**Protein content of the cytosolic fraction of human neural stem cells (rows 1–431 of 9930)**

Human neural stem cells were separated into nuclear and cytosolic fractions to map where proteins sit inside the cell. This page covers the cytosolic fraction. The study focused on cytoskeletal proteins, especially microtubule-associated ones, because it proposes that some of them also act in the nucleus.

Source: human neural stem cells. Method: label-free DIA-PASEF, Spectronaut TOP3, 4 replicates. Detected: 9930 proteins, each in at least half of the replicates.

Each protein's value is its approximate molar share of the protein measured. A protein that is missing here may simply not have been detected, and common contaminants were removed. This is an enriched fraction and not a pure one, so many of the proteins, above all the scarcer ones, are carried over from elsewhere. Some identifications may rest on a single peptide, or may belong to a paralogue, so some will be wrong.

TUBB4B, Tubulin beta-4B chain [P68371]	0.65%
PRDX6, Peroxiredoxin-6 [P30041]	0.45%
ENO1, Alpha-enolase [P06733]	0.42%
PDIA3, Protein disulfide-isomerase A3 [P30101]	0.42%
TUBB, Tubulin beta chain [P07437]	0.39%
VIM, Vimentin [P08670]	0.34%
LDHB, L-lactate dehydrogenase B chain [P07195]	0.32%
HNRNPK, Heterogeneous nuclear ribonucleoprotein K [P61978]	0.32%
RPL18, Large ribosomal subunit protein eL18 [Q07020]	0.32%
HSP90AB1, Heat shock protein HSP 90-beta [P08238]	0.29%
TUBB2B, Tubulin beta-2B chain [Q9BVA1]	0.29%
YWHAE, 14-3-3 protein epsilon [P62258]	0.28%
GAPDH, Glyceraldehyde-3-phosphate dehydrogenase [P04406]	0.27%
YWHAZ, 14-3-3 protein zeta/delta [P63104]	0.27%
RPS25, Small ribosomal subunit protein eS25 [P62851]	0.27%
HSPD1, 60 kDa heat shock protein, mitochondrial [P10809]	0.27%
HSPA8, Heat shock cognate 71 kDa protein [P11142]	0.27%
RPS2, Small ribosomal subunit protein uS5 [P15880]	0.27%
NPM1, Nucleophosmin [P06748]	0.26%
PCBP2, Poly(rC)-binding protein 2 [Q15366]	0.25%
RPS3, Small ribosomal subunit protein uS3 [P23396]	0.25%
PKM, Pyruvate kinase PKM [P14618]	0.25%
HNRNPD, Heterogeneous nuclear ribonucleoprotein D0 [Q14103]	0.25%
ATP5F1A, ATP synthase F(1) complex subunit alpha, mitochondrial [P25705]	0.24%
TPI1, Triosephosphate isomerase [P60174]	0.24%
RPS13, Small ribosomal subunit protein uS15 [P62277]	0.24%
NASP, Nuclear autoantigenic sperm protein [P49321]	0.24%
NCL, Nucleolin [P19338]	0.24%
HSPA5, Endoplasmic reticulum chaperone BiP [P11021]	0.24%
ATP5F1B, ATP synthase F(1) complex subunit beta, mitochondrial [P06576]	0.23%
PPIA, Peptidyl-prolyl cis-trans isomerase A [P62937]	0.23%
RAN, GTP-binding nuclear protein Ran [P62826]	0.23%
RPS18, Small ribosomal subunit protein uS13 [P62269]	0.23%
MARCKSL1, MARCKS-related protein [P49006]	0.23%
MDH1, Malate dehydrogenase, cytoplasmic [P40925]	0.22%
RPL4, Large ribosomal subunit protein uL4 [P36578]	0.22%
TPM1, Tropomyosin alpha-1 chain [P09493]	0.22%
FSCN1, Fascin [Q16658]	0.21%
PRDX3, Thioredoxin-dependent peroxide reductase, mitochondrial [P30048]	0.21%
PCBP1, Poly(rC)-binding protein 1 [Q15365]	0.21%
ANP32A, Acidic leucine-rich nuclear phosphoprotein 32 family member A [P39687]	0.2%
HSP90B1, Endoplasmin [P14625]	0.2%
PTMA, Prothymosin alpha [P06454]	0.2%
LIN28A, Protein lin-28 homolog A [Q9H9Z2]	0.2%
CCT3, T-complex protein 1 subunit gamma [P49368]	0.19%
PGK1, Phosphoglycerate kinase 1 [P00558]	0.19%
YWHAQ, 14-3-3 protein theta [P27348]	0.19%
RPSA, Small ribosomal subunit protein uS2 [P08865]	0.19%
RPL31, Large ribosomal subunit protein eL31 [P62899]	0.19%
H1-10, Histone H1.10 [Q92522]	0.18%
GSTP1, Glutathione S-transferase P [P09211]	0.18%
SERPINH1, Serpin H1 [P50454]	0.18%
RPS6, Small ribosomal subunit protein eS6 [P62753]	0.18%
CCT8, T-complex protein 1 subunit theta [P50990]	0.18%
RPS7, Small ribosomal subunit protein eS7 [P62081]	0.18%
PFN1, Profilin-1 [P07737]	0.18%
RPS19, Small ribosomal subunit protein eS19 [P39019]	0.18%
HSP90AA4P, Putative heat shock protein HSP 90-alpha A4 [Q58FG1]	0.18%
MARCKS, Myristoylated alanine-rich C-kinase substrate [P29966]	0.18%
HNRNPM, Heterogeneous nuclear ribonucleoprotein M [P52272]	0.17%
CLIC1, Chloride intracellular channel protein 1 [O00299]	0.17%
RPL13, Large ribosomal subunit protein eL13 [P26373]	0.17%
RPL18A, Large ribosomal subunit protein eL20 [Q02543]	0.17%
RPS9, Small ribosomal subunit protein uS4 [P46781]	0.17%
RPS8, Small ribosomal subunit protein eS8 [P62241]	0.17%
HNRNPU, Heterogeneous nuclear ribonucleoprotein U [Q00839]	0.16%
RPL23A, Large ribosomal subunit protein uL23 [P62750]	0.16%
DPYSL3, Dihydropyrimidinase-related protein 3 [Q14195]	0.16%
HNRNPA2B1, Heterogeneous nuclear ribonucleoproteins A2/B1 [P22626]	0.16%
PHGDH, D-3-phosphoglycerate dehydrogenase [O43175]	0.16%
RPL6, Large ribosomal subunit protein eL6 [Q02878]	0.16%
CALR, Calreticulin [P27797]	0.16%
ACTB, Actin, cytoplasmic 1 [P60709]	0.16%
RACK1, Small ribosomal subunit protein RACK1 [P63244]	0.16%
PAFAH1B3, Platelet-activating factor acetylhydrolase IB subunit alpha1 [Q15102]	0.16%
IDH1, Isocitrate dehydrogenase [NADP] cytoplasmic [O75874]	0.16%
GANAB, Neutral alpha-glucosidase AB [Q14697]	0.15%
PRDX2, Peroxiredoxin-2 [P32119]	0.15%
PAICS, Bifunctional phosphoribosylaminoimidazole carboxylase/phosphoribosylaminoimidazole succinocarboxamide synthetase [P22234]	0.15%
MDH2, Malate dehydrogenase, mitochondrial [P40926]	0.15%
HSP90AA1, Heat shock protein HSP 90-alpha [P07900]	0.15%
NES, Nestin [P48681]	0.15%
EEF1G, Elongation factor 1-gamma [P26641]	0.15%
RPS14, Small ribosomal subunit protein uS11 [P62263]	0.15%
FLNA, Filamin-A [P21333]	0.15%
RPS20, Small ribosomal subunit protein uS10 [P60866]	0.15%
ACAT2, Acetyl-CoA acetyltransferase, cytosolic [Q9BWD1]	0.15%
RPS15A, Small ribosomal subunit protein uS8 [P62244]	0.15%
CNN3, Calponin-3 [Q15417]	0.14%
ERP29, Endoplasmic reticulum resident protein 29 [P30040]	0.14%
XRCC5, X-ray repair cross-complementing protein 5 [P13010]	0.14%
RPS4X, Small ribosomal subunit protein eS4, X isoform [P62701]	0.14%
VCL, Vinculin [P18206]	0.14%
RPL7A, Large ribosomal subunit protein eL8 [P62424]	0.14%
RPL7, Large ribosomal subunit protein uL30 [P18124]	0.14%
CFL1, Cofilin-1 [P23528]	0.14%
XRCC6, X-ray repair cross-complementing protein 6 [P12956]	0.14%
RPLP2, Large ribosomal subunit protein P2 [P05387]	0.14%
RPL24, Large ribosomal subunit protein eL24 [P83731]	0.14%
DPYSL2, Dihydropyrimidinase-related protein 2 [Q16555]	0.13%
HSPA9, Stress-70 protein, mitochondrial [P38646]	0.13%
FASN, Fatty acid synthase [P49327]	0.13%
MIF, Macrophage migration inhibitory factor [P14174]	0.13%
KPNB1, Importin subunit beta-1 [Q14974]	0.13%
YWHAB, 14-3-3 protein beta/alpha [P31946]	0.13%
SET, Protein SET [Q01105]	0.13%
PDIA4, Protein disulfide-isomerase A4 [P13667]	0.13%
RPL22, Large ribosomal subunit protein eL22 [P35268]	0.13%
RPL15, Large ribosomal subunit protein eL15 [P61313]	0.13%
ALDOA, Fructose-bisphosphate aldolase A [P04075]	0.13%
ILF3, Interleukin enhancer-binding factor 3 [Q12906]	0.12%
UBA1, Ubiquitin-like modifier-activating enzyme 1 [P22314]	0.12%
NAP1L1, Nucleosome assembly protein 1-like 1 [P55209]	0.12%
CCT2, T-complex protein 1 subunit beta [P78371]	0.12%
RPL14, Large ribosomal subunit protein eL14 [P50914]	0.12%
CSE1L, Exportin-2 [P55060]	0.12%
RPS16, Small ribosomal subunit protein uS9 [P62249]	0.12%
IGF2BP1, Insulin-like growth factor 2 mRNA-binding protein 1 [Q9NZI8]	0.12%
AHCY, Adenosylhomocysteinase [P23526]	0.12%
RPL30, Large ribosomal subunit protein eL30 [P62888]	0.12%
EEF2, Elongation factor 2 [P13639]	0.12%
RPL29, Large ribosomal subunit protein eL29 [P47914]	0.12%
RPS3A, Small ribosomal subunit protein eS1 [P61247]	0.12%
SLC25A3, Solute carrier family 25 member 3 [Q00325]	0.12%
EEF1D, Elongation factor 1-delta [P29692]	0.12%
TRIM28, Transcription intermediary factor 1-beta [Q13263]	0.12%
KRT8, Keratin, type II cytoskeletal 8 [P05787]	0.12%
HSP90AB4P, Putative heat shock protein HSP 90-beta 4 [Q58FF6]	0.12%
RPL10A, Large ribosomal subunit protein uL1 [P62906]	0.11%
VCP, Transitional endoplasmic reticulum ATPase [P55072]	0.11%
TUFM, Elongation factor Tu, mitochondrial [P49411]	0.11%
H1-4, Histone H1.4 [P10412]	0.11%
PTBP1, Polypyrimidine tract-binding protein 1 [P26599]	0.11%
ARF4, ADP-ribosylation factor 4 [P18085]	0.11%
GLO1, Lactoylglutathione lyase [Q04760]	0.11%
ALDH2, Aldehyde dehydrogenase, mitochondrial [P05091]	0.11%
FDFT1, Squalene synthase [P37268]	0.11%
CCT4, T-complex protein 1 subunit delta [P50991]	0.11%
BASP1, Brain acid soluble protein 1 [P80723]	0.11%
GOT2, Aspartate aminotransferase, mitochondrial [P00505]	0.11%
PRDX1, Peroxiredoxin-1 [Q06830]	0.11%
YWHAG, 14-3-3 protein gamma [P61981]	0.11%
HSPE1, 10 kDa heat shock protein, mitochondrial [P61604]	0.11%
RPL28, Large ribosomal subunit protein eL28 [P46779]	0.1%
MCM6, DNA replication licensing factor MCM6 [Q14566]	0.1%
RPL11, Large ribosomal subunit protein uL5 [P62913]	0.1%
CS, Citrate synthase, mitochondrial [O75390]	0.1%
RPL23, Large ribosomal subunit protein uL14 [P62829]	0.1%
PDIA6, Protein disulfide-isomerase A6 [Q15084]	0.099%
H1-5, Histone H1.5 [P16401]	0.099%
PSMA1, Proteasome subunit alpha type-1 [P25786]	0.099%
PGD, 6-phosphogluconate dehydrogenase, decarboxylating [P52209]	0.099%
ACTBL2, Beta-actin-like protein 2 [Q562R1]	0.099%
PPIB, Peptidyl-prolyl cis-trans isomerase B [P23284]	0.098%
MCM7, DNA replication licensing factor MCM7 [P33993]	0.098%
MAPRE1, Microtubule-associated protein RP/EB family member 1 [Q15691]	0.098%
PHB1, Prohibitin 1 [P35232]	0.098%
MCM2, DNA replication licensing factor MCM2 [P49736]	0.098%
GLOD4, Glyoxalase domain-containing protein 4 [Q9HC38]	0.098%
HNRNPH1, Heterogeneous nuclear ribonucleoprotein H [P31943]	0.098%
PSAT1, Phosphoserine aminotransferase [Q9Y617]	0.098%
PSMA6, Proteasome subunit alpha type-6 [P60900]	0.097%
MCM3, DNA replication licensing factor MCM3 [P25205]	0.097%
STIP1, Stress-induced-phosphoprotein 1 [P31948]	0.097%
VDAC2, Non-selective voltage-gated ion channel VDAC2 [P45880]	0.096%
ADH5, Alcohol dehydrogenase class-3 [P11766]	0.096%
PCNA, Proliferating cell nuclear antigen [P12004]	0.095%
RPL17, Large ribosomal subunit protein uL22 [P18621]	0.094%
TKT, Transketolase [P29401]	0.093%
FKBP3, Peptidyl-prolyl cis-trans isomerase FKBP3 [Q00688]	0.093%
KRT18, Keratin, type I cytoskeletal 18 [P05783]	0.093%
RPL36, Large ribosomal subunit protein eL36 [Q9Y3U8]	0.093%
PRKCSH, Glucosidase 2 subunit beta [P14314]	0.093%
CRABP1, Cellular retinoic acid-binding protein 1 [P29762]	0.092%
CAND1, Cullin-associated NEDD8-dissociated protein 1 [Q86VP6]	0.092%
HYOU1, Hypoxia up-regulated protein 1 [Q9Y4L1]	0.092%
RANBP1, Ran-specific GTPase-activating protein [P43487]	0.092%
DYNC1H1, Cytoplasmic dynein 1 heavy chain 1 [Q14204]	0.092%
EIF4A1, Eukaryotic initiation factor 4A-I [P60842]	0.092%
PGAM1, Phosphoglycerate mutase 1 [P18669]	0.091%
CAP1, Adenylyl cyclase-associated protein 1 [Q01518]	0.091%
PA2G4, Proliferation-associated protein 2G4 [Q9UQ80]	0.091%
RPL38, Large ribosomal subunit protein eL38 [P63173]	0.091%
RPL12, Large ribosomal subunit protein uL11 [P30050]	0.091%
RPL5, Large ribosomal subunit protein uL18 [P46777]	0.09%
YBX1, Y-box-binding protein 1 [P67809]	0.089%
RUVBL1, RuvB-like 1 [Q9Y265]	0.088%
CAPZA1, F-actin-capping protein subunit alpha-1 [P52907]	0.088%
FKBP4, Peptidyl-prolyl cis-trans isomerase FKBP4 [Q02790]	0.088%
HMGB2, High mobility group protein B2 [P26583]	0.088%
RPL9, Large ribosomal subunit protein uL6 [P32969]	0.087%
PHB2, Prohibitin-2 [Q99623]	0.087%
RPS17, Small ribosomal subunit protein eS17 [P08708]	0.087%
RPL3, Large ribosomal subunit protein uL3 [P39023]	0.087%
SEPTIN7, Septin-7 [Q16181]	0.087%
ANP32E, Acidic leucine-rich nuclear phosphoprotein 32 family member E [Q9BTT0]	0.086%
PTGES3, Prostaglandin E synthase 3 [Q15185]	0.086%
CCT6A, T-complex protein 1 subunit zeta [P40227]	0.086%
MATR3, Matrin-3 [P43243]	0.086%
LRPPRC, Leucine-rich PPR motif-containing protein, mitochondrial [P42704]	0.086%
CALU, Calumenin [O43852]	0.085%
POTEF, POTE ankyrin domain family member F [A5A3E0]	0.085%
RCN1, Reticulocalbin-1 [Q15293]	0.085%
UGDH, UDP-glucose 6-dehydrogenase [O60701]	0.084%
YWHAH, 14-3-3 protein eta [Q04917]	0.084%
H4C1, Histone H4 [P62805]	0.084%
ALDH7A1, Alpha-aminoadipic semialdehyde dehydrogenase [P49419]	0.084%
SSB, Lupus La protein [P05455]	0.082%
H1-2, Histone H1.2 [P16403]	0.082%
RPL35, Large ribosomal subunit protein uL29 [P42766]	0.081%
RUVBL2, RuvB-like 2 [Q9Y230]	0.081%
TUBA8, Tubulin alpha-8 chain [Q9NY65]	0.081%
GDI2, Rab GDP dissociation inhibitor beta [P50395]	0.081%
MIEN1, Migration and invasion enhancer 1 [Q9BRT3]	0.08%
TRAP1, Heat shock protein 75 kDa, mitochondrial [Q12931]	0.079%
TCP1, T-complex protein 1 subunit alpha [P17987]	0.079%
PSMB5, Proteasome subunit beta type-5 [P28074]	0.079%
IPO7, Importin-7 [O95373]	0.079%
DHX9, ATP-dependent RNA helicase A [Q08211]	0.079%
EIF4H, Eukaryotic translation initiation factor 4H [Q15056]	0.079%
MCM5, DNA replication licensing factor MCM5 [P33992]	0.078%
HMGCS1, Hydroxymethylglutaryl-CoA synthase, cytoplasmic [Q01581]	0.078%
ATIC, Bifunctional purine biosynthesis protein ATIC [P31939]	0.078%
IDH2, Isocitrate dehydrogenase [NADP], mitochondrial [P48735]	0.078%
APEX1, DNA repair nuclease/redox regulator APEX1 [P27695]	0.078%
TAGLN, Transgelin [Q01995]	0.078%
FUBP1, Far upstream element-binding protein 1 [Q96AE4]	0.077%
EIF3B, Eukaryotic translation initiation factor 3 subunit B [P55884]	0.077%
P4HB, Protein disulfide-isomerase [P07237]	0.077%
SF3B3, Splicing factor 3B subunit 3 [Q15393]	0.076%
MT-CO2, Cytochrome c oxidase subunit 2 [P00403]	0.076%
SF3B2, Splicing factor 3B subunit 2 [Q13435]	0.076%
DBN1, Drebrin [Q16643]	0.076%
PARK7, Parkinson disease protein 7 [Q99497]	0.076%
H1-1, Histone H1.1 [Q02539]	0.076%
SRP14, Signal recognition particle 14 kDa protein [P37108]	0.076%
RPL8, Large ribosomal subunit protein uL2 [P62917]	0.075%
PRMT1, Protein arginine N-methyltransferase 1 [Q99873]	0.075%
RPS11, Small ribosomal subunit protein uS17 [P62280]	0.075%
CLTC, Clathrin heavy chain 1 [Q00610]	0.075%
RPL35A, Large ribosomal subunit protein eL33 [P18077]	0.075%
MYH9, Myosin-9 [P35579]	0.075%
RPS24, Small ribosomal subunit protein eS24 [P62847]	0.075%
ISYNA1, Inositol-3-phosphate synthase 1 [Q9NPH2]	0.074%
RPL26, Large ribosomal subunit protein uL24 [P61254]	0.074%
ANXA5, Annexin A5 [P08758]	0.074%
ARPC4, Actin-related protein 2/3 complex subunit 4 [P59998]	0.074%
HNRNPA0, Heterogeneous nuclear ribonucleoprotein A0 [Q13151]	0.074%
DPYSL5, Dihydropyrimidinase-related protein 5 [Q9BPU6]	0.074%
PSMA3, Proteasome subunit alpha type-3 [P25788]	0.073%
PPP2R1A, Serine/threonine-protein phosphatase 2A 65 kDa regulatory subunit A alpha isoform [P30153]	0.073%
ANP32B, Acidic leucine-rich nuclear phosphoprotein 32 family member B [Q92688]	0.073%
CCT7, T-complex protein 1 subunit eta [Q99832]	0.073%
ZNF140, Zinc finger protein 140 [P52738]	0.073%
PEBP1, Phosphatidylethanolamine-binding protein 1 [P30086]	0.072%
MYH10, Myosin-10 [P35580]	0.072%
RPL21, Large ribosomal subunit protein eL21 [P46778]	0.072%
PGRMC1, Membrane-associated progesterone receptor component 1 [O00264]	0.072%
C1QBP, Complement component 1 Q subcomponent-binding protein, mitochondrial [Q07021]	0.071%
GMPS, GMP synthase [glutamine-hydrolyzing] [P49915]	0.071%
RPS12, Small ribosomal subunit protein eS12 [P25398]	0.071%
STMN1, Stathmin [P16949]	0.071%
NUDC, Nuclear migration protein nudC [Q9Y266]	0.071%
UCHL1, Ubiquitin carboxyl-terminal hydrolase isozyme L1 [P09936]	0.071%
PAFAH1B1, Platelet-activating factor acetylhydrolase IB subunit beta [P43034]	0.071%
EEF1B2, Elongation factor 1-beta [P24534]	0.07%
RCC2, Protein RCC2 [Q9P258]	0.07%
SFPQ, Splicing factor, proline- and glutamine-rich [P23246]	0.07%
ESD, S-formylglutathione hydrolase [P10768]	0.07%
VDAC1, Non-selective voltage-gated ion channel VDAC1 [P21796]	0.069%
ATP5F1C, ATP synthase F(1) complex subunit gamma, mitochondrial [P36542]	0.069%
CLIC4, Chloride intracellular channel protein 4 [Q9Y696]	0.068%
IPO5, Importin-5 [O00410]	0.068%
MSN, Moesin [P26038]	0.068%
SERBP1, SERPINE1 mRNA-binding protein 1 [Q8NC51]	0.068%
RPN1, Dolichyl-diphosphooligosaccharide--protein glycosyltransferase subunit 1 [P04843]	0.068%
PABPC1, Polyadenylate-binding protein 1 [P11940]	0.068%
SND1, Staphylococcal nuclease domain-containing protein 1 [Q7KZF4]	0.068%
SRSF1, Serine/arginine-rich splicing factor 1 [Q07955]	0.068%
TPM4, Tropomyosin alpha-4 chain [P67936]	0.067%
IPO9, Importin-9 [Q96P70]	0.067%
CKB, Creatine kinase B-type [P12277]	0.066%
MTHFD1, C-1-tetrahydrofolate synthase, cytoplasmic [P11586]	0.066%
CNDP2, Cytosolic non-specific dipeptidase [Q96KP4]	0.065%
RAB15, Ras-related protein Rab-15 [P59190]	0.065%
CACNG6, Voltage-dependent calcium channel gamma-6 subunit [Q9BXT2]	0.065%
DDAH2, Putative hydrolase DDAH2 [O95865]	0.065%
CRABP2, Cellular retinoic acid-binding protein 2 [P29373]	0.064%
RPL34, Large ribosomal subunit protein eL34 [P49207]	0.064%
RPL32, Large ribosomal subunit protein eL32 [P62910]	0.064%
OLA1, Obg-like ATPase 1 [Q9NTK5]	0.064%
WDR1, WD repeat-containing protein 1 [O75083]	0.064%
SUB1, Activated RNA polymerase II transcriptional coactivator p15 [P53999]	0.063%
EIF3J, Eukaryotic translation initiation factor 3 subunit J [O75822]	0.063%
DDOST, Dolichyl-diphosphooligosaccharide--protein glycosyltransferase 48 kDa subunit [P39656]	0.063%
KATNAL2, Katanin p60 ATPase-containing subunit A-like 2 [Q8IYT4]	0.063%
CORO1C, Coronin-1C [Q9ULV4]	0.063%
PPM1G, Protein phosphatase 1G [O15355]	0.062%
BUB3, Mitotic checkpoint protein BUB3 [O43684]	0.062%
DDX17, Probable ATP-dependent RNA helicase DDX17 [Q92841]	0.062%
HNRNPC, Heterogeneous nuclear ribonucleoproteins C1/C2 [P07910]	0.062%
TBCB, Tubulin-folding cofactor B [Q99426]	0.062%
FH, Fumarate hydratase, mitochondrial [P07954]	0.062%
LDHA, L-lactate dehydrogenase A chain [P00338]	0.062%
PPA1, Inorganic pyrophosphatase [Q15181]	0.062%
DSTN, Destrin [P60981]	0.062%
CALD1, Caldesmon [Q05682]	0.062%
ATP5MG, ATP synthase F(0) complex subunit g, mitochondrial [O75964]	0.061%
IGF2BP3, Insulin-like growth factor 2 mRNA-binding protein 3 [O00425]	0.061%
SRSF3, Serine/arginine-rich splicing factor 3 [P84103]	0.061%
IGF2BP2, Insulin-like growth factor 2 mRNA-binding protein 2 [Q9Y6M1]	0.061%
PFN2, Profilin-2 [P35080]	0.061%
CYB5B, Cytochrome b5 type B [O43169]	0.06%
EIF4B, Eukaryotic translation initiation factor 4B [P23588]	0.06%
ALDH9A1, 4-trimethylaminobutyraldehyde dehydrogenase [P49189]	0.059%
HSPA4, Heat shock 70 kDa protein 4 [P34932]	0.059%
RPL13A, Large ribosomal subunit protein uL13 [P40429]	0.059%
TPM3, Tropomyosin alpha-3 chain [P06753]	0.059%
FKBP10, Peptidyl-prolyl cis-trans isomerase FKBP10 [Q96AY3]	0.059%
PLD3, 5'-3' exonuclease PLD3 [Q8IV08]	0.059%
BSG, Basigin [P35613]	0.058%
CACYBP, Calcyclin-binding protein [Q9HB71]	0.058%
ILF2, Interleukin enhancer-binding factor 2 [Q12905]	0.058%
COPB2, Coatomer subunit beta' [P35606]	0.058%
PSMA2, Proteasome subunit alpha type-2 [P25787]	0.058%
RPLP0, Large ribosomal subunit protein uL10 [P05388]	0.058%
ATP2A2, Sarcoplasmic/endoplasmic reticulum calcium ATPase 2 [P16615]	0.058%
SEPTIN9, Septin-9 [Q9UHD8]	0.057%
ACLY, ATP-citrate synthase [P53396]	0.057%
EIF2S2, Eukaryotic translation initiation factor 2 subunit 2 [P20042]	0.057%
USP5, Ubiquitin carboxyl-terminal hydrolase 5 [P45974]	0.057%
RRM1, Ribonucleoside-diphosphate reductase large subunit [P23921]	0.057%
EIF4G1, Eukaryotic translation initiation factor 4 gamma 1 [Q04637]	0.057%
TUBB3, Tubulin beta-3 chain [Q13509]	0.057%
PRPF19, Pre-mRNA-processing factor 19 [Q9UMS4]	0.057%
DDX5, Probable ATP-dependent RNA helicase DDX5 [P17844]	0.057%
PSMA4, Proteasome subunit alpha type-4 [P25789]	0.056%
GTF2I, General transcription factor II-I [P78347]	0.056%
ANXA6, Annexin A6 [P08133]	0.056%
FLNB, Filamin-B [O75369]	0.056%
TMX1, Thioredoxin-related transmembrane protein 1 [Q9H3N1]	0.056%
ACTR3, Actin-related protein 3 [P61158]	0.056%
CANX, Calnexin [P27824]	0.056%
ACOT7, Cytosolic acyl coenzyme A thioester hydrolase [O00154]	0.056%
PSMC6, 26S proteasome regulatory subunit 10B [P62333]	0.056%
VDAC3, Non-selective voltage-gated ion channel VDAC3 [Q9Y277]	0.056%
PARP1, Poly [ADP-ribose] polymerase 1 [P09874]	0.056%
UBA2, SUMO-activating enzyme subunit 2 [Q9UBT2]	0.056%
MAT2A, S-adenosylmethionine synthase isoform type-2 [P31153]	0.056%
SEPTIN2, Septin-2 [Q15019]	0.056%
AARS1, Alanine--tRNA ligase, cytoplasmic [P49588]	0.056%
HMGB3, High mobility group protein B3 [O15347]	0.055%
GLRX3, Glutaredoxin-3 [O76003]	0.055%
PRKDC, DNA-dependent protein kinase catalytic subunit [P78527]	0.055%
EIF3F, Eukaryotic translation initiation factor 3 subunit F [O00303]	0.055%
CDK1, Cyclin-dependent kinase 1 [P06493]	0.055%
NAP1L4, Nucleosome assembly protein 1-like 4 [Q99733]	0.055%
CCT5, T-complex protein 1 subunit epsilon [P48643]	0.055%
TALDO1, Transaldolase [P37837]	0.055%
SNRPD2, Small nuclear ribonucleoprotein Sm D2 [P62316]	0.055%
G3BP1, Ras GTPase-activating protein-binding protein 1 [Q13283]	0.055%
RPL27A, Large ribosomal subunit protein uL15 [P46776]	0.054%
ALDH18A1, Delta-1-pyrroline-5-carboxylate synthase [P54886]	0.054%
BZW1, eIF5-mimic protein 2 [Q7L1Q6]	0.054%
RPS5, Small ribosomal subunit protein uS7 [P46782]	0.054%
TUBB2A, Tubulin beta-2A chain [Q13885]	0.054%
HNRNPAB, Heterogeneous nuclear ribonucleoprotein A/B [Q99729]	0.054%
PSMD2, 26S proteasome non-ATPase regulatory subunit 2 [Q13200]	0.054%
BLM, RecQ-like DNA helicase BLM [P54132]	0.054%
MARS1, Methionine--tRNA ligase, cytoplasmic [P56192]	0.054%
CEP76, Centrosomal protein of 76 kDa [Q8TAP6]	0.054%
NPEPPS, Puromycin-sensitive aminopeptidase [P55786]	0.054%
AKR1B1, Aldo-keto reductase family 1 member B1 [P15121]	0.054%
ARHGDIA, Rho GDP-dissociation inhibitor 1 [P52565]	0.053%
IARS1, Isoleucine--tRNA ligase, cytoplasmic [P41252]	0.053%
ACTR2, Actin-related protein 2 [P61160]	0.053%
PSMC1, 26S proteasome regulatory subunit 4 [P62191]	0.053%
HNRNPUL1, Heterogeneous nuclear ribonucleoprotein U-like protein 1 [Q9BUJ2]	0.053%
RTN4, Reticulon-4 [Q9NQC3]	0.053%
RPL27, Large ribosomal subunit protein eL27 [P61353]	0.053%
TNPO1, Transportin-1 [Q92973]	0.053%
GNAI2, Guanine nucleotide-binding protein G(i) subunit alpha-2 [P04899]	0.053%
NIPSNAP1, Protein NipSnap homolog 1 [Q9BPW8]	0.053%
BLMH, Bleomycin hydrolase [Q13867]	0.053%
AIFM1, Apoptosis-inducing factor 1, mitochondrial [O95831]	0.052%
RCN2, Reticulocalbin-2 [Q14257]	0.052%
OGA, Protein O-GlcNAcase [O60502]	0.052%
EIF4G2, Eukaryotic translation initiation factor 4 gamma 2 [P78344]	0.052%
ADSS2, Adenylosuccinate synthetase isozyme 2 [P30520]	0.052%
EIF3E, Eukaryotic translation initiation factor 3 subunit E [P60228]	0.052%
PSMD3, 26S proteasome non-ATPase regulatory subunit 3 [O43242]	0.051%
CIRBP, Cold-inducible RNA-binding protein [Q14011]	0.051%
EIF2S1, Eukaryotic translation initiation factor 2 subunit 1 [P05198]	0.051%
CAPRIN1, Caprin-1 [Q14444]	0.051%
CCAR2, Cell cycle and apoptosis regulator protein 2 [Q8N163]	0.051%
RPS23, Small ribosomal subunit protein uS12 [P62266]	0.051%
HNRNPDL, Heterogeneous nuclear ribonucleoprotein D-like [O14979]	0.051%
SMAP, Small acidic protein [O00193]	0.051%
CAPZB, F-actin-capping protein subunit beta [P47756]	0.051%
LRRC59, Leucine-rich repeat-containing protein 59 [Q96AG4]	0.05%
SGTA, Small glutamine-rich tetratricopeptide repeat-containing protein alpha [O43765]	0.05%
ATP5PO, ATP synthase peripheral stalk subunit OSCP, mitochondrial [P48047]	0.05%
PSMD7, 26S proteasome non-ATPase regulatory subunit 7 [P51665]	0.05%
SNRNP200, U5 small nuclear ribonucleoprotein 200 kDa helicase [O75643]	0.05%
GART, Trifunctional purine biosynthetic protein adenosine-3 [P22102]	0.05%
PTMS, Parathymosin [P20962]	0.05%
STOML2, Stomatin-like protein 2, mitochondrial [Q9UJZ1]	0.05%
SKP1, S-phase kinase-associated protein 1 [P63208]	0.05%
COX7A2, Cytochrome c oxidase subunit 7A2, mitochondrial [P14406]	0.05%
SNRPD1, Small nuclear ribonucleoprotein Sm D1 [P62314]	0.049%
PSMD1, 26S proteasome non-ATPase regulatory subunit 1 [Q99460]	0.049%
CYB5R3, NADH-cytochrome b5 reductase 3 [P00387]	0.049%
APRT, Adenine phosphoribosyltransferase [P07741]	0.049%
EWSR1, RNA-binding protein EWS [Q01844]	0.049%
IDI1, Isopentenyl-diphosphate Delta-isomerase 1 [Q13907]	0.049%
FDPS, Farnesyl pyrophosphate synthase [P14324]	0.049%
OXSR1, Serine/threonine-protein kinase OSR1 [O95747]	0.049%
UBE2N, Ubiquitin-conjugating enzyme E2 N [P61088]	0.049%
LTA4H, Leukotriene A-4 hydrolase [P09960]	0.048%
SHMT2, Serine hydroxymethyltransferase, mitochondrial [P34897]	0.048%
BCAT1, Branched-chain-amino-acid aminotransferase, cytosolic [P54687]	0.048%
RPL19, Large ribosomal subunit protein eL19 [P84098]	0.048%
SYNCRIP, Heterogeneous nuclear ribonucleoprotein Q [O60506]	0.048%
SRSF2, Serine/arginine-rich splicing factor 2 [Q01130]	0.048%
SAE1, SUMO-activating enzyme subunit 1 [Q9UBE0]	0.047%
COPA, Coatomer subunit alpha [P53621]	0.047%
RPN2, Dolichyl-diphosphooligosaccharide--protein glycosyltransferase subunit 2 [P04844]	0.047%
SRSF5, Serine/arginine-rich splicing factor 5 [Q13243]	0.047%
TMED10, Transmembrane emp24 domain-containing protein 10 [P49755]	0.047%
APEH, Acylamino-acid-releasing enzyme [P13798]	0.047%
GPI, Glucose-6-phosphate isomerase [P06744]	0.047%

Tubulins, glycolytic enzymes, chaperones, 14-3-3 proteins and ribosomal proteins lead the list, as expected for a cytosolic extract. Some nuclear proteins such as nucleolin, nucleophosmin, HNRNPK and histone H1.10 also rank high, which probably reflects leakage during fractionation or shuttling. LIN28A, a marker of early stem and progenitor states, is among the most abundant proteins.